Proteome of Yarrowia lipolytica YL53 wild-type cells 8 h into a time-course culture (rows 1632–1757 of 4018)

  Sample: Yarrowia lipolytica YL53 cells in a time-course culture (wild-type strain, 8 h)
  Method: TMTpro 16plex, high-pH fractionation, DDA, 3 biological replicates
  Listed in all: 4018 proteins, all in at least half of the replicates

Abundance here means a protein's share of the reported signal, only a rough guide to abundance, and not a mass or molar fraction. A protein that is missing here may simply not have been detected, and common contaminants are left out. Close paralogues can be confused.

1632. YALI_CBS10739_D007320.1 Note:Similar to NHP10 Non-histone protein 10 (Saccharomyces cerevisiae (strain ATCC 204508 / S288c)) | 0.014%
1633. YALI_CBS10739_A000260.1 Note:Protein of unknown function | 0.014%
1634. YALI_CBS10739_C001570.1 Note:Similar to ANP1 Mannan polymerase II complex ANP1 subunit (Saccharomyces cerevisiae (strain ATCC 204508 / S288c)) | 0.014%
1635. PMR1 Note:Similar to PMR1 Calcium-transporting ATPase 1 (Yarrowia lipolytica (strain CLIB 122 / E 150)) | 0.014%
1636. BEM1 Note:Similar to scd2 Protein scd2/ral3 (Schizosaccharomyces pombe (strain 972 / ATCC 24843)) | 0.014%
1637. YALI_CBS10739_D001870.1 Note:Similar to SPAC664.02c Probable actin-related protein 8 (Schizosaccharomyces pombe (strain 972 / ATCC 24843)) | 0.014%
1638. YALI_CBS10739_D009280.1 Note:Similar to kin1 Protein kinase kin1 (Schizosaccharomyces pombe (strain 972 / ATCC 24843)) | 0.014%
1639. YALI_CBS10739_B003650.1 Note:Similar to PET191 Mitochondrial protein PET191 (Saccharomyces cerevisiae (strain ATCC 204508 / S288c)) | 0.014%
1640. YALI_CBS10739_D002640.1 Note:Similar to WBP1 Dolichyl-diphosphooligosaccharide--protein glycosyltransferase subunit WBP1 (Saccharomyces cerevisiae (strain ATCC 204508 / S288c)) | 0.014%
1641. YALI_CBS10739_E011810.1 Note:Similar to NDUFA13 NADH dehydrogenase [ubiquinone] 1 alpha subcomplex subunit 13 (Bos taurus) | 0.014%
1642. YALI_CBS10739_C005260.1 Note:Similar to DDI1 DNA damage-inducible protein 1 (Yarrowia lipolytica (strain CLIB 122 / E 150)) | 0.014%
1643. YALI_CBS10739_D008580.1 Note:Similar to YLR345W Putative 6-phosphofructo-2-kinase/fructose-2,6-bisphosphatase YLR345W (Saccharomyces cerevisiae (strain ATCC 204508 / S288c)) | 0.014%
1644. YALI_CBS10739_B000890.1 Note:Similar to RFG1 Repressor of filamentous growth 1 (Candida albicans (strain SC5314 / ATCC MYA-2876)) | 0.014%
1645. YALI_CBS10739_F007290.1 Note:Protein of unknown function | 0.014%
1646. YALI_CBS10739_D009520.1 Note:Similar to hem14 Protoporphyrinogen oxidase (Schizosaccharomyces pombe (strain 972 / ATCC 24843)) | 0.014%
1647. YALI_CBS10739_D007950.1 Note:Similar to rpc37 DNA-directed RNA polymerase III subunit rpc5 (Schizosaccharomyces pombe (strain 972 / ATCC 24843)) | 0.014%
1648. YALI_CBS10739_E004090.1 Note:Similar to RPA2 DNA-directed RNA polymerase I subunit RPA2 (Eremothecium gossypii (strain ATCC 10895 / CBS 109.51 / FGSC 9923 / NRRL Y-1056)) | 0.014%
1649. YALI_CBS10739_E014250.1 Note:Similar to CDC39 General negative regulator of transcription subunit 1 (Saccharomyces cerevisiae (strain ATCC 204508 / S288c)) | 0.014%
1650. YALI_CBS10739_C006580.2 Note:Similar to RGA1 Rho-type GTPase-activating protein 1 (Saccharomyces cerevisiae (strain ATCC 204508 / S288c)) | 0.014%
1651. YALI_CBS10739_E005490.1 Note:Similar to SEC66 Translocation protein SEC66 (Saccharomyces cerevisiae (strain ATCC 204508 / S288c)) | 0.014%
1652. YALI_CBS10739_F003730.1 Note:Similar to UTP4 U3 small nucleolar RNA-associated protein 4 (Saccharomyces cerevisiae (strain ATCC 204508 / S288c)) | 0.014%
1653. YALI_CBS10739_F006010.1 Note:Similar to SPAC824.09c Uncharacterized protein C824.09c (Schizosaccharomyces pombe (strain 972 / ATCC 24843)) | 0.014%
1654. YALI_CBS10739_F003520.1 Note:Similar to NMD3 60S ribosomal export protein NMD3 (Saccharomyces cerevisiae (strain ATCC 204508 / S288c)) | 0.014%
1655. YALI_CBS10739_A002050.1 Note:Similar to PXA1 Peroxisomal long-chain fatty acid import protein 2 (Saccharomyces cerevisiae (strain ATCC 204508 / S288c)) | 0.014%
1656. YALI_CBS10739_E014920.1 Note:Similar to QCR6 Cytochrome b-c1 complex subunit 6, mitochondrial (Candida albicans (strain SC5314 / ATCC MYA-2876)) | 0.014%
1657. YALI_CBS10739_B000880.1 Note:Similar to VTI1 t-SNARE VTI1 (Saccharomyces cerevisiae (strain ATCC 204508 / S288c)) | 0.014%
1658. YALI_CBS10739_E007400.1 Note:Similar to TAF10 Transcription initiation factor TFIID subunit 10 (Saccharomyces cerevisiae (strain ATCC 204508 / S288c)) | 0.014%
1659. YALI_CBS10739_F006870.1 Note:Similar to amdS Acetamidase (Aspergillus oryzae (strain ATCC 42149 / RIB 40)) | 0.014%
1660. COQ7 Note:Similar to CAT5 5-demethoxyubiquinone hydroxylase, mitochondrial (Saccharomyces cerevisiae (strain ATCC 204508 / S288c)) | 0.014%
1661. YALI_CBS10739_E004280.1 Note:Similar to SCJ1 DnaJ-related protein SCJ1 (Saccharomyces cerevisiae (strain ATCC 204508 / S288c)) | 0.014%
1662. YALI_CBS10739_D004150.1 Note:Similar to MRPL23 Large ribosomal subunit protein uL13m (Saccharomyces cerevisiae (strain ATCC 204508 / S288c)) | 0.014%
1663. YALI_CBS10739_E015390.1 Note:Similar to RNY1 Ribonuclease T2-like (Yarrowia lipolytica (strain CLIB 122 / E 150)) | 0.014%
1664. YALI_CBS10739_A004880.1 Note:Protein of unknown function | 0.014%
1665. YALI_CBS10739_B002140.1 Note:Similar to ARB_01444 Glucan endo-1,3-beta-D-glucosidase ARB_01444 (Arthroderma benhamiae (strain ATCC MYA-4681 / CBS 112371)) | 0.014%
1666. YALI_CBS10739_B003260.1 Note:Protein of unknown function | 0.014%
1667. YALI_CBS10739_E012150.1 Note:Similar to MAD1 Spindle assembly checkpoint component MAD1 (Yarrowia lipolytica (strain CLIB 122 / E 150)) | 0.014%
1668. YALI_CBS10739_C005920.1 Note:Similar to RRP45 Exosome complex component RRP45 (Saccharomyces cerevisiae (strain ATCC 204508 / S288c)) | 0.014%
1669. YALI_CBS10739_B004280.1 Note:Similar to MSF1 Phenylalanine--tRNA ligase, mitochondrial (Saccharomyces cerevisiae (strain ATCC 204508 / S288c)) | 0.014%
1670. YALI_CBS10739_C011730.1 Note:Similar to aro-8 Phospho-2-dehydro-3-deoxyheptonate aldolase (Neurospora crassa (strain ATCC 24698 / 74-OR23-1A / CBS 708.71 / DSM 1257 / FGSC 987)) | 0.013%
1671. YALI_CBS10739_E017820.1 Note:Similar to OXA1 Mitochondrial inner membrane protein OXA1 (Saccharomyces cerevisiae (strain ATCC 204508 / S288c)) | 0.013%
1672. YALI_CBS10739_B006000.1 Note:Similar to EMC2 ER membrane protein complex subunit 2 (Saccharomyces cerevisiae (strain ATCC 204508 / S288c)) | 0.013%
1673. YALI_CBS10739_E016660.1 Note:Protein of unknown function | 0.013%
1674. YALI_CBS10739_E004300.1 Note:Similar to SDL1 L-serine dehydratase (Saccharomyces cerevisiae (strain AWRI1631)) | 0.013%
1675. YALI_CBS10739_B001070.1 Note:Similar to NUP192 Nucleoporin NUP192 (Saccharomyces cerevisiae (strain ATCC 204508 / S288c)) | 0.013%
1676. YALI_CBS10739_F005690.1 Note:Similar to MAS2 Mitochondrial-processing peptidase subunit alpha (Saccharomyces cerevisiae (strain ATCC 204508 / S288c)) | 0.013%
1677. YALI_CBS10739_C002810.1 Note:Similar to CAB2 Phosphopantothenate--cysteine ligase CAB2 (Saccharomyces cerevisiae (strain ATCC 204508 / S288c)) | 0.013%
1678. YALI_CBS10739_E016530.1 Note:Protein of unknown function | 0.013%
1679. YALI_CBS10739_F009990.1 Note:Similar to apaH Bis(5'-nucleosyl)-tetraphosphatase, symmetrical (Janthinobacterium sp. (strain Marseille)) | 0.013%
1680. YALI_CBS10739_D005770.1 Note:Similar to PUP1 Proteasome subunit beta type-2 (Saccharomyces cerevisiae (strain ATCC 204508 / S288c)) | 0.013%
1681. YALI_CBS10739_E008460.1 Note:Similar to URC4 Uracil catabolism protein 4 (Lachancea kluyveri) | 0.013%
1682. YALI_CBS10739_E010700.1 Note:Similar to UFD1 Ubiquitin fusion degradation protein 1 (Saccharomyces cerevisiae (strain ATCC 204508 / S288c)) | 0.013%
1683. YALI_CBS10739_C003860.1 Note:Similar to SPAC1527.03 Uncharacterized HTH La-type RNA-binding protein C1527.03 (Schizosaccharomyces pombe (strain 972 / ATCC 24843)) | 0.013%
1684. YALI_CBS10739_B002430.1 Note:Similar to RRP15 Ribosomal RNA-processing protein 15 (Saccharomyces cerevisiae (strain ATCC 204508 / S288c)) | 0.013%
1685. YALI_CBS10739_F005980.1 Note:Similar to SPAC3G6.03c dTTP/UTP pyrophosphatase (Schizosaccharomyces pombe (strain 972 / ATCC 24843)) | 0.013%
1686. YALI_CBS10739_F001520.2 Note:Similar to PSK1 Serine/threonine-protein kinase PSK1 (Saccharomyces cerevisiae (strain ATCC 204508 / S288c)) | 0.013%
1687. YALI_CBS10739_E017560.1 Note:Similar to RPL33B Large ribosomal subunit protein eL33B (Saccharomyces cerevisiae (strain ATCC 204508 / S288c)) | 0.013%
1688. YALI_CBS10739_D004080.1 Note:Similar to SWC4 SWR1-complex protein 4 (Yarrowia lipolytica (strain CLIB 122 / E 150)) | 0.013%
1689. LIP3 Note:Similar to LIP3 Lipase 3 (Yarrowia lipolytica (strain CLIB 122 / E 150)) | 0.013%
1690. YALI_CBS10739_E005080.1 Note:Similar to EMP70 Transmembrane 9 superfamily member 1 (Saccharomyces cerevisiae (strain ATCC 204508 / S288c)) | 0.013%
1691. YALI_CBS10739_E017440.1 Note:Similar to DCS1 m7GpppX diphosphatase (Saccharomyces cerevisiae (strain ATCC 204508 / S288c)) | 0.013%
1692. HIS6 | 0.013%
1693. YALI_CBS10739_E010090.1 Note:Similar to MET7 Folylpolyglutamate synthase (Saccharomyces cerevisiae (strain FostersO)) | 0.013%
1694. YALI_CBS10739_A005730.1 Note:Similar to SKY1 Serine/threonine-protein kinase SKY1 (Saccharomyces cerevisiae (strain ATCC 204508 / S288c)) | 0.013%
1695. YALI_CBS10739_C008490.1 Note:Protein of unknown function | 0.013%
1696. YALI_CBS10739_E001230.1 Note:Similar to SDA1 Protein SDA1 (Saccharomyces cerevisiae (strain ATCC 204508 / S288c)) | 0.013%
1697. YALI_CBS10739_F008890.1 Note:Similar to MSS51 Protein MSS51, mitochondrial (Saccharomyces cerevisiae (strain ATCC 204508 / S288c)) | 0.013%
1698. MVP1 Note:Similar to MVP1 Sorting nexin MVP1 (Yarrowia lipolytica (strain CLIB 122 / E 150)) | 0.013%
1699. YALI_CBS10739_D001440.1 Note:Protein of unknown function | 0.013%
1700. YALI_CBS10739_F005900.1 Note:Protein of unknown function | 0.013%
1701. YALI_CBS10739_E008240.1 Note:Similar to MXR1 Peptide methionine sulfoxide reductase (Saccharomyces cerevisiae (strain ATCC 204508 / S288c)) | 0.013%
1702. YALI_CBS10739_C010980.1 Note:Similar to apl6 AP-3 complex subunit beta (Schizosaccharomyces pombe (strain 972 / ATCC 24843)) | 0.013%
1703. YALI_CBS10739_D001420.1 Note:Similar to UBP2 Ubiquitin carboxyl-terminal hydrolase 2 (Kluyveromyces lactis (strain ATCC 8585 / CBS 2359 / DSM 70799 / NBRC 1267 / NRRL Y-1140 / WM37)) | 0.013%
1704. YALI_CBS10739_B000750.1 Note:Similar to MRPL7 Large ribosomal subunit protein uL5m (Saccharomyces cerevisiae (strain ATCC 204508 / S288c)) | 0.013%
1705. YALI_CBS10739_E006020.1 Note:Protein of unknown function | 0.013%
1706. HAT2 Note:Similar to HAT2 Histone acetyltransferase type B subunit 2 (Yarrowia lipolytica (strain CLIB 122 / E 150)) | 0.013%
1707. YALI_CBS10739_D000910.1 Note:Similar to APP1 Phosphatidate phosphatase APP1 (Saccharomyces cerevisiae (strain ATCC 204508 / S288c)) | 0.013%
1708. YALI_CBS10739_C002340.1 Note:Protein of unknown function | 0.013%
1709. YALI_CBS10739_D000090.1 Note:Similar to EMW1 Essential for maintenance of the cell wall protein 1 (Saccharomyces cerevisiae (strain ATCC 204508 / S288c)) | 0.013%
1710. YALI_CBS10739_E005990.1 Note:Similar to EMC1 ER membrane protein complex subunit 1 (Saccharomyces cerevisiae (strain ATCC 204508 / S288c)) | 0.013%
1711. YALI_CBS10739_B005590.1 Note:Similar to ERG26 Sterol-4-alpha-carboxylate 3-dehydrogenase ERG26, decarboxylating (Saccharomyces cerevisiae (strain ATCC 204508 / S288c)) | 0.013%
1712. YALI_CBS10739_E014390.2 Note:Similar to YTA7 ATPase histone chaperone YTA7 (Saccharomyces cerevisiae (strain ATCC 204508 / S288c)) | 0.013%
1713. YALI_CBS10739_F005230.2 Note:Similar to YNL194C Uncharacterized plasma membrane protein YNL194C (Saccharomyces cerevisiae (strain ATCC 204508 / S288c)) | 0.013%
1714. YTM1 Note:Similar to YTM1 Ribosome biogenesis protein YTM1 (Yarrowia lipolytica (strain CLIB 122 / E 150)) | 0.013%
1715. YALI_CBS10739_D008080.1 Note:Protein of unknown function | 0.013%
1716. YALI_CBS10739_B004180.1 Note:Similar to AO-I Copper amine oxidase 1 (Aspergillus niger) | 0.013%
1717. YALI_CBS10739_D002150.1 Note:Similar to SPAC56F8.02 Uncharacterized protein C56F8.02 (Schizosaccharomyces pombe (strain 972 / ATCC 24843)) | 0.013%
1718. YALI_CBS10739_E011270.1 Note:Similar to rpc19 DNA-directed RNA polymerases I and III subunit RPAC2 (Schizosaccharomyces pombe (strain 972 / ATCC 24843)) | 0.013%
1719. YALI_CBS10739_D005820.1 Note:Similar to PDX3 Pyridoxamine 5'-phosphate oxidase (Saccharomyces cerevisiae (strain ATCC 204508 / S288c)) | 0.013%
1720. YALI_CBS10739_D006900.1 Note:Protein of unknown function | 0.013%
1721. YALI_CBS10739_F000740.1 Note:Similar to QCR8 Cytochrome b-c1 complex subunit 8, mitochondrial (Saccharomyces cerevisiae (strain ATCC 204508 / S288c)) | 0.013%
1722. YALI_CBS10739_A000930.1 Note:Similar to fol1 Folic acid synthesis protein fol1 (Pneumocystis carinii) | 0.013%
1723. YALI_CBS10739_B005460.1 Note:Similar to BMS1 Ribosome biogenesis protein BMS1 (Saccharomyces cerevisiae (strain ATCC 204508 / S288c)) | 0.013%
1724. YALI_CBS10739_E015160.1 Note:Similar to SDO1 Ribosome maturation protein SDO1 (Saccharomyces cerevisiae (strain ATCC 204508 / S288c)) | 0.013%
1725. YALI_CBS10739_E005500.1 Note:Similar to NPL4 Nuclear protein localization protein 4 (Yarrowia lipolytica (strain CLIB 122 / E 150)) | 0.013%
1726. YALI_CBS10739_E012840.1 Note:Similar to SPAC1705.02 SERF-like protein C1705.02 (Schizosaccharomyces pombe (strain 972 / ATCC 24843)) | 0.013%
1727. YALI_CBS10739_F007740.1 Note:Protein of unknown function | 0.013%
1728. YALI_CBS10739_E017530.1 Note:Similar to SPBC146.08c S1-like domain-containing protein C146.08c (Schizosaccharomyces pombe (strain 972 / ATCC 24843)) | 0.013%
1729. YALI_CBS10739_F002630.1 Note:Similar to MRS6 Rab proteins geranylgeranyltransferase component A (Saccharomyces cerevisiae (strain ATCC 204508 / S288c)) | 0.013%
1730. NSA2 Note:Similar to NSA2 Ribosome biogenesis protein NSA2 (Yarrowia lipolytica (strain CLIB 122 / E 150)) | 0.013%
1731. YALI_CBS10739_A001980.1 Note:Similar to RSA4 Ribosome assembly protein 4 (Saccharomyces cerevisiae (strain ATCC 204508 / S288c)) | 0.013%
1732. YALI_CBS10739_A004110.1 Note:Similar to CUB1 Cu(2+) suppressing and bleomycin sensitive protein 1 (Saccharomyces cerevisiae (strain ATCC 204508 / S288c)) | 0.013%
1733. YALI_CBS10739_C000910.1 Note:Similar to ndufaf5 Arginine-hydroxylase NDUFAF5, mitochondrial (Danio rerio) | 0.013%
1734. YALI_CBS10739_C005200.1 Note:Similar to sws2 Small ribosomal subunit protein uS13m (Schizosaccharomyces pombe (strain 972 / ATCC 24843)) | 0.013%
1735. YALI_CBS10739_E008210.1 Note:Similar to YGR210C Uncharacterized GTP-binding protein YGR210C (Saccharomyces cerevisiae (strain ATCC 204508 / S288c)) | 0.013%
1736. YALI_CBS10739_E004290.1 Note:Similar to DML1 Protein DML1 (Yarrowia lipolytica (strain CLIB 122 / E 150)) | 0.013%
1737. YALI_CBS10739_C007190.1 Note:Similar to apm1 AP-1 complex subunit mu-1 (Schizosaccharomyces pombe (strain 972 / ATCC 24843)) | 0.013%
1738. YALI_CBS10739_D004410.1 Note:Similar to SPAC12B10.13 Uncharacterized protein C12B10.13 (Schizosaccharomyces pombe (strain 972 / ATCC 24843)) | 0.013%
1739. YALI_CBS10739_A003040.1 Note:Similar to MPE1 Protein MPE1 (Saccharomyces cerevisiae (strain ATCC 204508 / S288c)) | 0.013%
1740. YALI_CBS10739_F006360.1 Note:Similar to CSR2 Chitin synthase regulator 2 (Cryptococcus neoformans var. grubii serotype A (strain H99 / ATCC 208821 / CBS 10515 / FGSC 9487)) | 0.013%
1741. YALI_CBS10739_C006000.1 Note:Similar to TSR1 Ribosome biogenesis protein TSR1 (Saccharomyces cerevisiae (strain ATCC 204508 / S288c)) | 0.013%
1742. YALI_CBS10739_B006510.1 Note:Similar to MRPS28 Small ribosomal subunit protein uS15m (Saccharomyces cerevisiae (strain ATCC 204508 / S288c)) | 0.013%
1743. YALI_CBS10739_E006670.1 Note:Similar to Tola_2714 Probable transcriptional regulatory protein Tola_2714 (Tolumonas auensis (strain DSM 9187 / NBRC 110442 / TA 4)) | 0.013%
1744. YALI_CBS10739_B004750.1 Note:Similar to PHO2 Acid phosphatase (Yarrowia lipolytica (strain CLIB 122 / E 150)) | 0.013%
1745. YALI_CBS10739_A005280.1 Note:Similar to TMA20 Translation machinery-associated protein 20 (Saccharomyces cerevisiae (strain ATCC 204508 / S288c)) | 0.013%
1746. YALI_CBS10739_C000430.1 Note:Similar to HEL2 E3 ubiquitin-protein ligase HEL2 (Saccharomyces cerevisiae (strain ATCC 204508 / S288c)) | 0.013%
1747. YALI_CBS10739_E009930.1 Note:Protein of unknown function | 0.013%
1748. YALI_CBS10739_C000550.1 Note:Similar to XBOS32 Probable E3 ubiquitin-protein ligase XBOS32 (Oryza sativa subsp. japonica) | 0.013%
1749. YALI_CBS10739_D006420.1 Note:Similar to SPBC215.06c UPF0743 protein C215.06c (Schizosaccharomyces pombe (strain 972 / ATCC 24843)) | 0.013%
1750. YALI_CBS10739_F008990.1 Note:Similar to stp1 Low molecular weight phosphotyrosine protein phosphatase (Schizosaccharomyces pombe (strain 972 / ATCC 24843)) | 0.013%
1751. YALI_CBS10739_F007600.1 Note:Similar to SYO1 Synchronized import protein 1 (Saccharomyces cerevisiae (strain ATCC 204508 / S288c)) | 0.013%
1752. YALI_CBS10739_E017390.1 Note:Similar to mot1 TATA-binding protein-associated factor mot1 (Aspergillus fumigatus (strain CBS 144.89 / FGSC A1163 / CEA10)) | 0.013%
1753. EXG1 Note:Similar to EXG1 Glucan 1,3-beta-glucosidase (Yarrowia lipolytica (strain CLIB 122 / E 150)) | 0.012%
1754. BFR2 Note:Similar to BFR2 Protein BFR2 (Yarrowia lipolytica (strain CLIB 122 / E 150)) | 0.012%
1755. YALI_CBS10739_D003800.1 Note:Protein of unknown function | 0.012%
1756. YALI_CBS10739_C002070.1 Note:Similar to TAF6 Transcription initiation factor TFIID subunit 6 (Saccharomyces cerevisiae (strain ATCC 204508 / S288c)) | 0.012%
1757. YALI_CBS10739_C009460.1 Note:Similar to ras-2 Protein ras-2 (Neurospora crassa (strain ATCC 24698 / 74-OR23-1A / CBS 708.71 / DSM 1257 / FGSC 987)) | 0.012%